**Protein content of human pluripotent stem cells at the start of cerebral organoid differentiation (rows 1–214 of 5564)**

Human pluripotent stem cells were sampled at the moment differentiation toward cerebral organoids began, before any neural induction had taken effect. Whole cell material was lysed, digested and quantified with isobaric TMTpro tags as part of a time course spanning the first eight days of organoid formation.

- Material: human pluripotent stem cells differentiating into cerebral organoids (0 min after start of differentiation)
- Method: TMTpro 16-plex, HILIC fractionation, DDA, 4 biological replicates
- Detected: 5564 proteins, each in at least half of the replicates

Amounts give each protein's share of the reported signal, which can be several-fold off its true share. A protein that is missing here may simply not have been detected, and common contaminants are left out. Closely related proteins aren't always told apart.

gene	accession	protein_name	share (%)
FLNA	P21333	Filamin-A	0.59
MYH10	P35580	Myosin-10	0.51
DYNC1H1	Q14204	Cytoplasmic dynein 1 heavy chain 1	0.5
SPTAN1	A0A0D9SF54	Spectrin alpha chain, non-erythrocytic 1	0.39
EEF1A1/EEF1A1P5	P68104	Elongation factor 1-alpha 1	0.39
HSP90AB1	P08238	Heat shock protein HSP 90-beta	0.38
MYH9	P35579	Myosin-9	0.37
HSPA8	P11142	Heat shock cognate 71 kDa protein	0.37
FASN	P49327	Fatty acid synthase	0.32
CALR	P27797	Calreticulin	0.32
PRKDC	P78527	DNA-dependent protein kinase catalytic subunit	0.31
UGP2	Q16851	UTP--glucose-1-phosphate uridylyltransferase	0.31
TUBA1B	P68363	Tubulin alpha-1B chain	0.3
NCL	A0A7I2V3F3	Nucleolin	0.28
PDIA3	P30101	Protein disulfide-isomerase A3	0.28
HSPD1	P10809	60 kDa heat shock protein, mitochondrial	0.28
HSPA5	P11021	Endoplasmic reticulum chaperone BiP	0.27
TUBB4B	P68371	Tubulin beta-4B chain	0.26
EEF2	P13639	Elongation factor 2	0.26
HNRNPU	Q00839	Heterogeneous nuclear ribonucleoprotein U	0.26
SPTBN1	Q01082	Spectrin beta chain, non-erythrocytic 1	0.23
PARP1	P09874	Poly [ADP-ribose] polymerase 1	0.23
CLTC	Q00610	Clathrin heavy chain 1	0.23
ACTB	P60709	Actin, cytoplasmic 1	0.23
HSP90B1	P14625	Endoplasmin	0.22
HNRNPK	P61978	Heterogeneous nuclear ribonucleoprotein K	0.22
UBA1	P22314	Ubiquitin-like modifier-activating enzyme 1	0.22
VCL	P18206	Vinculin	0.21
ENO1	P06733	Alpha-enolase	0.21
CANX	P27824	Calnexin	0.21
CCT8	P50990	T-complex protein 1 subunit theta	0.21
PKM	P14618	Pyruvate kinase PKM	0.2
HNRNPC	P07910	Heterogeneous nuclear ribonucleoproteins C1/C2	0.2
TPM3	P06753	Tropomyosin alpha-3 chain	0.2
CAD	P27708	Multifunctional protein CAD	0.2
HSP90AA1	P07900	Heat shock protein HSP 90-alpha	0.2
HSPA9	P38646	Stress-70 protein, mitochondrial	0.2
LRPPRC	P42704	Leucine-rich PPR motif-containing protein, mitochondrial	0.2
RPL6	Q02878	Large ribosomal subunit protein eL6	0.19
H1-5	P16401	Histone H1.5	0.19
EIF4A1	P60842	Eukaryotic initiation factor 4A-I	0.18
H4C1	P62805	Histone H4	0.18
SNRNP200	O75643	U5 small nuclear ribonucleoprotein 200 kDa helicase	0.18
SET	Q01105	Protein SET	0.18
VCP	P55072	Transitional endoplasmic reticulum ATPase	0.18
HNRNPA2B1	P22626	Heterogeneous nuclear ribonucleoproteins A2/B1	0.18
NUMA1	Q14980	Nuclear mitotic apparatus protein 1	0.18
RPL4	P36578	Large ribosomal subunit protein uL4	0.18
FLNB	O75369	Filamin-B	0.17
PDIA4	P13667	Protein disulfide-isomerase A4	0.17
H2AC25/H2AC7/H2AC4	Q7L7L0	Histone H2A type 3	0.17
L1TD1	Q5T7N2	LINE-1 type transposase domain-containing protein 1	0.16
KRT8	P05787	Keratin, type II cytoskeletal 8	0.15
TARS1	P26639	Threonine--tRNA ligase 1, cytoplasmic	0.15
TRIM28	Q13263	Transcription intermediary factor 1-beta	0.15
ACTN4	O43707	Alpha-actinin-4	0.15
SMC1A	Q14683	Structural maintenance of chromosomes protein 1A	0.15
GCN1	Q92616	Stalled ribosome sensor GCN1	0.15
RPS3A	P61247	Small ribosomal subunit protein eS1	0.15
HNRNPM	P52272	Heterogeneous nuclear ribonucleoprotein M	0.15
NME2	P22392	Nucleoside diphosphate kinase B	0.15
NPEPPS	P55786	Puromycin-sensitive aminopeptidase	0.15
PRPF8	Q6P2Q9	Pre-mRNA-processing-splicing factor 8	0.15
TPR	P12270	Nucleoprotein TPR	0.14
PLS3	P13797	Plastin-3	0.14
MSN	P26038	Moesin	0.14
XRCC6	P12956	X-ray repair cross-complementing protein 6	0.14
H2BC5/H2BC15/H2BC9/…	P58876	Histone H2B type 1-D	0.14
HSPA4	P34932	Heat shock 70 kDa protein 4	0.14
P4HB	P07237	Protein disulfide-isomerase	0.14
TLN1	Q9Y490	Talin-1	0.14
HMGB1/HMGB1P1	P09429	High mobility group protein B1	0.14
SERPINH1	P50454	Serpin H1	0.14
FKBP4	Q02790	Peptidyl-prolyl cis-trans isomerase FKBP4	0.14
MCM3	P25205	DNA replication licensing factor MCM3	0.14
PGK1	P00558	Phosphoglycerate kinase 1	0.14
STIP1	P31948	Stress-induced-phosphoprotein 1	0.14
HYOU1	Q9Y4L1	Hypoxia up-regulated protein 1	0.14
TPI1	P60174	Triosephosphate isomerase	0.14
ACLY	P53396	ATP-citrate synthase	0.14
GTF2I	P78347	General transcription factor II-I	0.14
RPS3	P23396	Small ribosomal subunit protein uS3	0.14
VDAC1	P21796	Non-selective voltage-gated ion channel VDAC1	0.14
MCM7	P33993	DNA replication licensing factor MCM7	0.13
RPS9	P46781	Small ribosomal subunit protein uS4	0.13
SLC25A5	P05141	ADP/ATP translocase 2	0.13
WDR1	O75083	WD repeat-containing protein 1	0.13
DHX9	Q08211	ATP-dependent RNA helicase A	0.13
IMPDH2	P12268	Inosine-5'-monophosphate dehydrogenase 2	0.13
ALDOA	P04075	Fructose-bisphosphate aldolase A	0.13
HSD17B4	P51659	Peroxisomal multifunctional enzyme type 2	0.13
EPRS1	P07814	Bifunctional glutamate/proline--tRNA ligase	0.13
DDX5	P17844	Probable ATP-dependent RNA helicase DDX5	0.13
IARS1	P41252	Isoleucine--tRNA ligase, cytoplasmic	0.13
SMC3	Q9UQE7	Structural maintenance of chromosomes protein 3	0.13
SMARCA5	O60264	SWI/SNF-related matrix-associated actin-dependent regulator of chromatin subfamily A member 5	0.13
EIF3A	Q14152	Eukaryotic translation initiation factor 3 subunit A	0.13
ATP5F1A	P25705	ATP synthase F(1) complex subunit alpha, mitochondrial	0.13
ILF3	Q12906	Interleukin enhancer-binding factor 3	0.13
MACF1	Q9UPN3	Microtubule-actin cross-linking factor 1, isoforms 1/2/3/4/5	0.13
RANBP2	P49792	E3 SUMO-protein ligase RanBP2	0.12
SMC2	O95347	Structural maintenance of chromosomes protein 2	0.12
ANXA5	P08758	Annexin A5	0.12
LMNB1	P20700	Lamin-B1	0.12
CCT7	Q99832	T-complex protein 1 subunit eta	0.12
SF3B1	O75533	Splicing factor 3B subunit 1	0.12
ILF2	Q12905	Interleukin enhancer-binding factor 2	0.12
MTHFD1	P11586	C-1-tetrahydrofolate synthase, cytoplasmic	0.12
HNRNPR	O43390	Heterogeneous nuclear ribonucleoprotein R	0.12
IGF2BP1	Q9NZI8	Insulin-like growth factor 2 mRNA-binding protein 1	0.12
H3C15	Q71DI3	Histone H3.2	0.12
IGF2BP3	O00425	Insulin-like growth factor 2 mRNA-binding protein 3	0.12
CCT2	P78371	T-complex protein 1 subunit beta	0.12
PPIA	P62937	Peptidyl-prolyl cis-trans isomerase A	0.12
EIF4G1	Q04637	Eukaryotic translation initiation factor 4 gamma 1	0.12
PLEC	Q15149	Plectin	0.12
CHD4	Q14839	Chromodomain-helicase-DNA-binding protein 4	0.12
EZR	P15311	Ezrin	0.12
MDN1	Q9NU22	Midasin	0.11
EIF5A/EIF5AL1	P63241	Eukaryotic translation initiation factor 5A-1	0.11
HSPA6/HSPA7	P17066	Heat shock 70 kDa protein 6	0.11
SOD1	P00441	Superoxide dismutase [Cu-Zn]	0.11
IDH1	O75874	Isocitrate dehydrogenase [NADP] cytoplasmic	0.11
CCT3	P49368	T-complex protein 1 subunit gamma	0.11
MCM6	Q14566	DNA replication licensing factor MCM6	0.11
ACTN1	P12814	Alpha-actinin-1	0.11
DDX3X/DDX3Y	O00571	ATP-dependent RNA helicase DDX3X	0.11
GANAB	Q14697	Neutral alpha-glucosidase AB	0.11
RRBP1	Q9P2E9	Ribosome-binding protein 1	0.11
RPN1	P04843	Dolichyl-diphosphooligosaccharide--protein glycosyltransferase subunit 1	0.11
CAND1	Q86VP6	Cullin-associated NEDD8-dissociated protein 1	0.11
KRT18	P05783	Keratin, type I cytoskeletal 18	0.11
MSH2	P43246	DNA mismatch repair protein Msh2	0.11
DPYSL3	Q14195	Dihydropyrimidinase-related protein 3	0.11
IQGAP1	P46940	Ras GTPase-activating-like protein IQGAP1	0.11
ATIC	P31939	Bifunctional purine biosynthesis protein ATIC	0.11
ACACA	Q13085	Acetyl-CoA carboxylase 1	0.11
CKAP5	Q14008	Cytoskeleton-associated protein 5	0.11
YARS1	P54577	Tyrosine--tRNA ligase, cytoplasmic	0.11
NPM1	P06748	Nucleophosmin	0.11
SYNCRIP	O60506	Heterogeneous nuclear ribonucleoprotein Q	0.11
CSE1L	P55060	Exportin-2	0.11
PDIA6	Q15084	Protein disulfide-isomerase A6	0.1
TKT	P29401	Transketolase	0.1
LARS1	Q9P2J5	Leucine--tRNA ligase, cytoplasmic	0.1
COPA	P53621	Coatomer subunit alpha	0.1
MATR3	A8MXP9	Matrin-3	0.1
XRCC5	P13010	X-ray repair cross-complementing protein 5	0.1
CNDP2	Q96KP4	Cytosolic non-specific dipeptidase	0.1
PRRC2C	Q9Y520	Protein PRRC2C	0.1
GAPDH	P04406	Glyceraldehyde-3-phosphate dehydrogenase	0.1
CTNNA1	P35221	Catenin alpha-1	0.1
HSPH1	Q92598	Heat shock protein 105 kDa	0.1
RPL10A	P62906	Large ribosomal subunit protein uL1	0.099
IMMT	Q16891	MICOS complex subunit MIC60	0.099
RAB1A	P62820	Ras-related protein Rab-1A	0.098
RPL9	P32969	Large ribosomal subunit protein uL6	0.098
TCP1	P17987	T-complex protein 1 subunit alpha	0.097
EEF1G	P26641	Elongation factor 1-gamma	0.097
HDLBP	Q00341	Vigilin	0.097
AKR1B1	P15121	Aldo-keto reductase family 1 member B1	0.096
SERBP1	Q8NC51	SERPINE1 mRNA-binding protein 1	0.096
MAP1B	P46821	Microtubule-associated protein 1B	0.096
PGD	P52209	6-phosphogluconate dehydrogenase, decarboxylating	0.095
MCM4	P33991	DNA replication licensing factor MCM4	0.095
H1-4	P10412	Histone H1.4	0.095
SND1	Q7KZF4	Staphylococcal nuclease domain-containing protein 1	0.095
DDX21	Q9NR30	Nucleolar RNA helicase 2	0.095
KTN1	Q86UP2	Kinectin	0.095
TOP2A	P11388	DNA topoisomerase 2-alpha	0.095
NES	P48681	Nestin	0.094
ETF1	P62495	Eukaryotic peptide chain release factor subunit 1	0.094
TOP2B	Q02880	DNA topoisomerase 2-beta	0.094
DDX1	Q92499	ATP-dependent RNA helicase DDX1	0.094
RPS11	P62280	Small ribosomal subunit protein uS17	0.093
NARS1	O43776	Asparagine--tRNA ligase, cytoplasmic	0.093
TUFM	P49411	Elongation factor Tu, mitochondrial	0.093
SF3B2	Q13435	Splicing factor 3B subunit 2	0.093
RCN2	Q14257	Reticulocalbin-2	0.092
AARS1	P49588	Alanine--tRNA ligase, cytoplasmic	0.092
TRAP1	Q12931	Heat shock protein 75 kDa, mitochondrial	0.092
RCC2	Q9P258	Protein RCC2	0.092
AHCY	P23526	Adenosylhomocysteinase	0.092
DDB1	Q16531	DNA damage-binding protein 1	0.091
TOP1	P11387	DNA topoisomerase 1	0.091
PHB1	P35232	Prohibitin 1	0.091
RPL7A	P62424	Large ribosomal subunit protein eL8	0.09
CFL1	P23528	Cofilin-1	0.09
CCT5	P48643	T-complex protein 1 subunit epsilon	0.09
HNRNPA1	P09651	Heterogeneous nuclear ribonucleoprotein A1	0.09
PABPC1	A0A7I2YQ88	Polyadenylate-binding protein	0.09
ADH5	P11766	Alcohol dehydrogenase class-3	0.09
STMN2	Q93045	Stathmin-2	0.088
SHMT2	P34897	Serine hydroxymethyltransferase, mitochondrial	0.087
UGGT1	Q9NYU2	UDP-glucose:glycoprotein glucosyltransferase 1	0.087
DDX46	A0A0C4DG89	Probable ATP-dependent RNA helicase DDX46	0.087
PSIP1	O75475	PC4 and SFRS1-interacting protein	0.087
TSN	Q15631	Translin	0.087
SF3A1	Q15459	Splicing factor 3A subunit 1	0.086
MSH6	P52701	DNA mismatch repair protein Msh6	0.086
RPL7	P18124	Large ribosomal subunit protein uL30	0.086
RPA1	P27694	Replication protein A 70 kDa DNA-binding subunit	0.086
MAP4	E7EVA0	Microtubule-associated protein	0.086
DNAJA1	P31689	DnaJ homolog subfamily A member 1	0.086
RDX	P35241	Radixin	0.085
HNRNPD	Q14103	Heterogeneous nuclear ribonucleoprotein D0	0.085
CDC37	Q16543	Hsp90 co-chaperone Cdc37	0.085
PRDX6	P30041	Peroxiredoxin-6	0.084
PPP2R1A	P30153	Serine/threonine-protein phosphatase 2A 65 kDa regulatory subunit A alpha isoform	0.084
EIF5B	O60841	Eukaryotic translation initiation factor 5B	0.084
MKI67	P46013	Proliferation marker protein Ki-67	0.084
SF3B3	Q15393	Splicing factor 3B subunit 3	0.084
GDI2	P50395	Rab GDP dissociation inhibitor beta	0.084
RUVBL2	Q9Y230	RuvB-like 2	0.084

The most abundant proteins are cytoskeletal scaffolds such as filamin A, non-muscle myosins and spectrin, together with translation factors, chaperones and histones, as expected for rapidly dividing cells. Fatty acid synthase and UGP2 rank high, in keeping with the active biosynthetic metabolism of pluripotent cells, and the DNA-repair kinase DNA-PK also ranks high. Values are each protein's share of the total protein signal, not absolute amounts.